== CTAG1A, Cancer/testis antigen 1 in Homo sapiens [P78358] ==

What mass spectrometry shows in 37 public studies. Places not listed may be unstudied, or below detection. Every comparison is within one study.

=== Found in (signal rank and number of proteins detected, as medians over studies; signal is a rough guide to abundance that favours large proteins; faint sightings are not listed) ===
OPM-2 cells — no. 520 of 8100 (1 study)
NBL-S cells — no. 480 of 3900 (1 study)
prostate cancer cells — no. 800 of 9600 (1 study)
prostate tumor orthograft (Homo sapiens with Mus musculus) — no. 530 of 3000 (1 study)
H1299 cells — no. 1000 of 5900 (2 studies, 850 to 1200)
22Rv1 cells — no. 1100 of 5600 (6 studies, 640 to 1600)
H1688 cells — no. 1000 of 2200 (1 study)
MO3.13 cells — no. 1100 of 2000 (2 studies, 580 to 1600)
RPMI-8226 cells — no. 1900 of 6200 (2 studies, 580 to 3200)
A375 cells — no. 2100 of 6100 (7 studies, 1500 to 4100)
NCI-H929 cells — no. 2800 of 8500 (1 study)
HT-1080 cells — no. 2200 of 5000 (5 studies, 880 to 4100)
LP-1 cells — no. 3800 of 8100 (1 study)
TT cells — no. 3900 of 8100 (1 study)
cultured cancer cells — no. 4300 of 8300 (1 study)
NCI-H1568 cells — no. 4500 of 7200 (1 study)

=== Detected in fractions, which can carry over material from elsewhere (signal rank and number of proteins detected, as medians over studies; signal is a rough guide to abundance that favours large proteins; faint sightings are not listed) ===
NBL-S cells, plasma membrane — no. 300 of 4800 (1 study)
SK-N-AS cells, plasma membrane — no. 680 of 4400 (1 study)
H1299 cells, nuclear inclusions — no. 930 of 3300 (1 study)

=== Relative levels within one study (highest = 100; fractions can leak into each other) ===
A375 cells 100, G-361 cells 15, SK-MEL-1 cells 10, RPMI-7951 cells 1, down to SH-4 cells 1

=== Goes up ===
human 22Rv1 prostate cancer cells | long-term zinc treatment vs untreated | 2.5-fold (n=3)
human 22Rv1 prostate cancer cells vs human RWPE-1 benign prostate epithelial cells | 22Rv1 prostate cancer cells vs benign RWPE-1 cells, both in MEM | quantified only in 22Rv1 (n=3)
membrane proteins from human lung adenocarcinoma cell lines | CL1-5 cell line vs CL1-0 cell line | 3.1-fold (n=3)
human SKOV3-IP1 ovarian cancer cells | 500 nM decitabine vs untreated | quantified only in decitabine (n=3)

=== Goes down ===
human A375 melanoma cells | auranofin vs untreated control | 2.1-fold (n=3)
human H1688 small cell lung cancer cells stably expressing ZsGreen | ADAM12S overexpression vs ZsGreen control | 2.6-fold (n=3)
human HT-1080 cells | PSTK knockout vs wild type, both treated with BSO | 2.4-fold (n=5)

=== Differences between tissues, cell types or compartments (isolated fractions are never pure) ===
Homo sapiens | PC3 vs 22RV1 cells, both vehicle controls in full medium | quantified only in 22RV1 control (n=2)